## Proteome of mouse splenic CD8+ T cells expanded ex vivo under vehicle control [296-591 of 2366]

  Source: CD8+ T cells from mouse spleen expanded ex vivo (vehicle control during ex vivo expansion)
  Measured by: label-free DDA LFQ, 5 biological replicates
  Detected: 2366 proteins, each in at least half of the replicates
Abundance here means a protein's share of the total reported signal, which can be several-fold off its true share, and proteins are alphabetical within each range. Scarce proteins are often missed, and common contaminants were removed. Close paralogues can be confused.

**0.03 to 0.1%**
gene_name,description
Aars1,"Alanine--tRNA ligase, cytoplasmic"
Acadl,"Long-chain specific acyl-CoA dehydrogenase, mitochondrial"
Acly,ATP-citrate synthase
Ankrd44,Serine/threonine-protein phosphatase 6 regulatory ankyrin repeat subunit B
Ap2b1,AP-2 complex subunit beta
Aprt,Adenine phosphoribosyltransferase
Arpc3,Actin-related protein 2/3 complex subunit 3
Arpc5,Actin-related protein 2/3 complex subunit 5
Banf1,Barrier-to-autointegration factor
Capn2,Calpain-2 catalytic subunit
Capza2,F-actin-capping protein subunit alpha-2
Casp8,Caspase-8
Cdc42,Cell division control protein 42 homolog
Cdk1,Cyclin-dependent kinase 1
Copb1,Coatomer subunit beta
Copb2,Coatomer subunit beta'
Crip1,Cysteine-rich protein 1
Cse1l,Exportin-2
Dazap1,DAZ-associated protein 1
Dcps,m7GpppX diphosphatase
Ddx1,ATP-dependent RNA helicase DDX1
Ddx39b,Spliceosome RNA helicase Ddx39b
Ddx6,Probable ATP-dependent RNA helicase DDX6
Dhx15,ATP-dependent RNA helicase DHX15
Dut,Deoxyuridine 5'-triphosphate nucleotidohydrolase
Eif3e,Eukaryotic translation initiation factor 3 subunit E
Eif3i,Eukaryotic translation initiation factor 3 subunit I
Eif3l,Eukaryotic translation initiation factor 3 subunit L
Eif3m,Eukaryotic translation initiation factor 3 subunit M
Eif4a3,Eukaryotic initiation factor 4A-III
Eif4h,Eukaryotic translation initiation factor 4H
Elavl1,ELAV-like protein 1
Fermt3,Fermitin family homolog 3
Fkbp4,Peptidyl-prolyl cis-trans isomerase FKBP4
Fus,RNA-binding protein FUS
Galk1,Galactokinase
Glrx,Glutaredoxin-1
Glud1,"Glutamate dehydrogenase 1, mitochondrial"
Gmps,GMP synthase [glutamine-hydrolyzing]
Gnai2,Guanine nucleotide-binding protein G(i) subunit alpha-2
Gnb2,Guanine nucleotide-binding protein G(I)/G(S)/G(T) subunit beta-2
Got1,"Aspartate aminotransferase, cytoplasmic"
Gspt1,Eukaryotic peptide chain release factor GTP-binding subunit ERF3A
Gzma,Granzyme A
H2-K1,"H-2 class I histocompatibility antigen, K-B alpha chain"
H2ax,Histone H2AX
H3c1,Histone H3.1
Hcls1,Hematopoietic lineage cell-specific protein
Hk2,Hexokinase-2
Hmgcs1,"Hydroxymethylglutaryl-CoA synthase, cytoplasmic"
Iars1,"Isoleucine--tRNA ligase, cytoplasmic"
Idi1,Isopentenyl-diphosphate Delta-isomerase 1
Ifi47,GTP-binding protein
Itgal,Integrin alpha-L
Itgb2,Integrin beta-2
Khsrp,Far upstream element-binding protein 2
Lig1,DNA ligase 1
Lrpprc,"Leucine-rich PPR motif-containing protein, mitochondrial"
Mars1,"Methionine--tRNA ligase, cytoplasmic"
Mat2a,S-adenosylmethionine synthase isoform type-2
Matr3,Matrin-3
Mcm5,DNA replication licensing factor MCM5
Me2,"NAD-dependent malic enzyme, mitochondrial"
Mthfd1,"C-1-tetrahydrofolate synthase, cytoplasmic"
Mtpn,Myotrophin
Mybbp1a,Myb-binding protein 1A
Myl12a,"Myosin, light chain 12A, regulatory, non-sarcomeric"
Myo1g,Unconventional myosin-Ig
Naca,Nascent polypeptide-associated complex subunit alpha
Nap1l4,Nucleosome assembly protein 1-like 4
Nars1,"Asparagine--tRNA ligase, cytoplasmic"
Nasp,Nuclear autoantigenic sperm protein
Nsun2,RNA cytosine C(5)-methyltransferase NSUN2
Ostf1,Osteoclast-stimulating factor 1
Otub1,Ubiquitin thioesterase OTUB1
Pak2,Serine/threonine-protein kinase PAK 2
Pdia4,Protein disulfide-isomerase A4
Pebp1,Phosphatidylethanolamine-binding protein 1
Pgd,"6-phosphogluconate dehydrogenase, decarboxylating"
Pgls,6-phosphogluconolactonase
Pgm1,Phosphoglucomutase-1
Phb2,Prohibitin-2
Ppib,Peptidyl-prolyl cis-trans isomerase B
Ppid,Peptidyl-prolyl cis-trans isomerase D
Ppp2cb,Serine/threonine-protein phosphatase 2A catalytic subunit beta isoform
Prdx5,"Peroxiredoxin-5, mitochondrial"
Prep,Prolyl endopeptidase
Prpf19,Pre-mRNA-processing factor 19
Prps1,Ribose-phosphate pyrophosphokinase 1
Psma2,Proteasome subunit alpha type-2
Psmb1,Proteasome subunit beta type-1
Psmb2,Proteasome subunit beta type-2
Psmb3,Proteasome subunit beta type-3
Psmb8,Proteasome subunit beta type-8
Psmc2,26S proteasome regulatory subunit 7
Psmc4,26S proteasome regulatory subunit 6B
Psmd1,26S proteasome non-ATPase regulatory subunit 1
Psmd7,26S proteasome non-ATPase regulatory subunit 7
Ptbp3,Polypyrimidine tract-binding protein 3
Ptpn6,Tyrosine-protein phosphatase non-receptor type 6
Rangap1,Ran GTPase-activating protein 1
Rbbp4,Histone-binding protein RBBP4
Rhoa/Rhoc,Transforming protein RhoA
Rnh1,Ribonuclease inhibitor
Rpa1,Replication protein A 70 kDa DNA-binding subunit
Rpl12,Large ribosomal subunit protein uL11
Rpl22,Large ribosomal subunit protein eL22
Rpl23,Large ribosomal subunit protein uL14
Rpl26,Large ribosomal subunit protein uL24
Rpl31,Large ribosomal subunit protein eL31
Rpl32,Large ribosomal subunit protein eL32
Rpl36,Large ribosomal subunit protein eL36
Rpl9,Large ribosomal subunit protein uL6
Rps14,Small ribosomal subunit protein uS11
Rps15a,Small ribosomal subunit protein uS8
Rps17,Small ribosomal subunit protein eS17
Rps20,Small ribosomal subunit protein uS10
Rps21,Small ribosomal subunit protein eS21
Rps23,Small ribosomal subunit protein uS12
Rps24,Small ribosomal subunit protein eS24
Rps26,Small ribosomal subunit protein eS26
Rps28,Small ribosomal subunit protein eS28
Rps6,Small ribosomal subunit protein eS6
Rtcb,RNA-splicing ligase RtcB homolog
Ruvbl1,RuvB-like 1
Ruvbl2,RuvB-like 2
Sae1,SUMO-activating enzyme subunit 1
Septin11,Septin-11
Septin7,Septin-7
Sf3a1,Splicing factor 3A subunit 1
Sf3b2,Splicing factor 3B subunit 2
Slc3a2,Amino acid transporter heavy chain SLC3A2
Smc2,Structural maintenance of chromosomes protein 2
Snrpb/Snrpn,Small nuclear ribonucleoprotein-associated protein B
Sptbn1,"Spectrin beta chain, non-erythrocytic 1"
Srm,Spermidine synthase
Srsf1,Serine/arginine-rich splicing factor 1
Srsf2,Serine/arginine-rich splicing factor 2
Srsf7,Serine/arginine-rich splicing factor 7
Ssb,Lupus La protein homolog
Ssrp1,FACT complex subunit SSRP1
Stmn1,Stathmin
Strap,Serine-threonine kinase receptor-associated protein
Sub1,Activated RNA polymerase II transcriptional coactivator p15
Supt16h,FACT complex subunit SPT16
Syncrip,Heterogeneous nuclear ribonucleoprotein Q
Taldo1,Transaldolase
Tardbp,TAR DNA-binding protein 43
Tars1,"Threonine--tRNA ligase 1, cytoplasmic"
Tbce,Tubulin-specific chaperone E
Themis,Protein THEMIS
Tpm4,Tropomyosin alpha-4 chain
Tpp2,Tripeptidyl-peptidase 2
Tpr,Nucleoprotein TPR
Tuba1a/Tuba3a,Tubulin alpha-1A chain
Ube2l3,Ubiquitin-conjugating enzyme E2 L3
Ube2n,Ubiquitin-conjugating enzyme E2 N
Umps,Uridine 5'-monophosphate synthase
Usp14,Ubiquitin carboxyl-terminal hydrolase 14
Vdac1,Non-selective voltage-gated ion channel VDAC1
Wars1,"Tryptophan--tRNA ligase, cytoplasmic"
Xpo1,Exportin-1
Yars1,"Tyrosine--tRNA ligase, cytoplasmic"
Ybx1,Y-box-binding protein 1
Ywhab,14-3-3 protein beta/alpha
Ywhag,14-3-3 protein gamma
Ywhaq,14-3-3 protein theta
Zap70,Tyrosine-protein kinase ZAP-70

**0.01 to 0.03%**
gene,name
Abracl,Costars family protein ABRACL
Acot7,Cytosolic acyl coenzyme A thioester hydrolase
Adh5,Alcohol dehydrogenase class-3
Ahsa1,Activator of 90 kDa heat shock protein ATPase homolog 1
Ak2,"Adenylate kinase 2, mitochondrial"
Akr1a1,Aldo-keto reductase family 1 member A1
Aldh18a1,Delta-1-pyrroline-5-carboxylate synthase
Aldh9a1,4-trimethylaminobutyraldehyde dehydrogenase
Alyref/Alyref2,THO complex subunit 4
Anp32e,Acidic leucine-rich nuclear phosphoprotein 32 family member E
Api5,Apoptosis inhibitor 5
Arf1,ADP-ribosylation factor 1
Ass1,Argininosuccinate synthase
Atp1a1,Sodium/potassium-transporting ATPase subunit alpha-1
B2m,Beta-2-microglobulin
Blmh,Bleomycin hydrolase
Bub3,Mitotic checkpoint protein BUB3
Bzw1,eIF5-mimic protein 2
Cacybp,Calcyclin-binding protein
Capg,Macrophage-capping protein
Caprin1,Caprin-1
Casp3,Caspase-3
Cdc37,Hsp90 co-chaperone Cdc37
Celf2,CUGBP Elav-like family member 2
Copg1,Coatomer subunit gamma-1
Csk,Tyrosine-protein kinase CSK
Ctsd,Cathepsin D
Cyrib,CYFIP-related Rac1 interactor B
Dbi,Acyl-CoA-binding protein
Ddx17,Probable ATP-dependent RNA helicase DDX17
Dnm2,Dynamin-2
Dock8,Dedicator of cytokinesis protein 8
Dpy30,Protein dpy-30 homolog
Dync1h1,Cytoplasmic dynein 1 heavy chain 1
Eif1,Eukaryotic translation initiation factor 1
Eif3h,Eukaryotic translation initiation factor 3 subunit H
Eif4b,Eukaryotic translation initiation factor 4B
Eif4e,Eukaryotic translation initiation factor 4E
Eif4g1,Eukaryotic translation initiation factor 4 gamma 1
Eif5,Eukaryotic translation initiation factor 5
Erap1,Endoplasmic reticulum aminopeptidase 1
Erh,Enhancer of rudimentary homolog
Esd,S-formylglutathione hydrolase
Etf1,Eukaryotic peptide chain release factor subunit 1
Etfa,"Electron transfer flavoprotein subunit alpha, mitochondrial"
Fabp5,Fatty acid-binding protein 5
Farsb,Phenylalanine--tRNA ligase beta subunit
Fau,Ubiquitin-like FUBI-ribosomal protein eS30 fusion protein
Fkbp1a,Peptidyl-prolyl cis-trans isomerase FKBP1A
Fkbp3,Peptidyl-prolyl cis-trans isomerase FKBP3
G6pdx,Glucose-6-phosphate 1-dehydrogenase X
Gimap7,"GTPase, IMAP family member 7"
Glrx3,Glutaredoxin-3
Gmfg,Glia maturation factor gamma
Grap2,GRB2-related adaptor protein 2
Hars1,"Histidine--tRNA ligase, cytoplasmic"
Hcfc1,Host cell factor 1
Hdac1,Histone deacetylase 1
Hdgf,Hepatoma-derived growth factor
Hnrnpa0,Heterogeneous nuclear ribonucleoprotein A0
Hnrnpul2,Heterogeneous nuclear ribonucleoprotein U-like protein 2
Hyou1,Hypoxia up-regulated protein 1
Ipo7,Importin-7
Iqgap1,Ras GTPase-activating-like protein IQGAP1
Kpna2,Importin subunit alpha-1
Lgals3bp,Galectin-3-binding protein
Mapk1,Mitogen-activated protein kinase 1
Mapre1,Microtubule-associated protein RP/EB family member 1
Nampt,Nicotinamide phosphoribosyltransferase
Npc2,NPC intracellular cholesterol transporter 2
Nsf,Vesicle-fusing ATPase
Nudc,Nuclear migration protein nudC
Numa1,Nuclear mitotic apparatus protein 1
Pnp,Purine nucleoside phosphorylase
Prdx4,Peroxiredoxin-4
Prmt5,Protein arginine N-methyltransferase 5
Prpf8,Pre-mRNA-processing-splicing factor 8
Psap,Prosaposin
Psmc1,26S proteasome regulatory subunit 4
Psmc3,26S proteasome regulatory subunit 6A
Psmc5,26S proteasome regulatory subunit 8
Psmc6,26S proteasome regulatory subunit 10B
Psmd12,26S proteasome non-ATPase regulatory subunit 12
Psmd6,26S proteasome non-ATPase regulatory subunit 6
Psmd8,26S proteasome non-ATPase regulatory subunit 8
Puf60,Poly(U)-binding-splicing factor PUF60
Ranbp2,E3 SUMO-protein ligase RanBP2
Rap1b,Ras-related protein Rap-1b
Rars1,"Arginine--tRNA ligase, cytoplasmic"
Raver1,Ribonucleoprotein PTB-binding 1
Rbm14,RNA-binding protein 14
Rbm8a,RNA-binding protein 8A
Rbmxl1,"RNA binding motif protein, X-linked-like-1"
Rpl10a,Large ribosomal subunit protein uL1
Rpl14,Large ribosomal subunit protein eL14
Rpl24,Large ribosomal subunit protein eL24
Rpl28,Large ribosomal subunit protein eL28
Rpl35,Large ribosomal subunit protein uL29
Rpl35a,Large ribosomal subunit protein eL33
Rpl38,Large ribosomal subunit protein eL38
Rps27l,Small ribosomal subunit protein eS27-like
S100a10,Protein S100-A10
Sdha,"Succinate dehydrogenase [ubiquinone] flavoprotein subunit, mitochondrial"
Septin2,Septin-2
Septin6,Septin-6
Serbp1,SERPINE1 mRNA-binding protein 1
Serpinb9,Leukocyte elastase inhibitor
Sf3a3,Splicing factor 3A subunit 3
Shmt1,"Serine hydroxymethyltransferase, cytosolic"
Slc25a3,Solute carrier family 25 member 3
Smarcc1,SWI/SNF complex subunit SMARCC1
Smc3,Structural maintenance of chromosomes protein 3
Snrpd2,Small nuclear ribonucleoprotein Sm D2
Srrm2,Serine/arginine repetitive matrix protein 2
Srsf6,Serine/arginine-rich splicing factor 6
St13,Hsc70-interacting protein
Tgtp1/Tgtp2,T-cell-specific guanine nucleotide triphosphate-binding protein 1
Tsn,Translin
Txnl1,Thioredoxin-like protein 1
U2af1,Splicing factor U2AF 35 kDa subunit
Ube2i,SUMO-conjugating enzyme UBC9
Upf1,Regulator of nonsense transcripts 1
Uqcrc1,"Cytochrome b-c1 complex subunit 1, mitochondrial"
Usp5,Ubiquitin carboxyl-terminal hydrolase 5
Vasp,Vasodilator-stimulated phosphoprotein
Vcpip1,Deubiquitinating protein VCPIP1
Vdac2,Non-selective voltage-gated ion channel VDAC2
Vps35,Vacuolar protein sorting-associated protein 35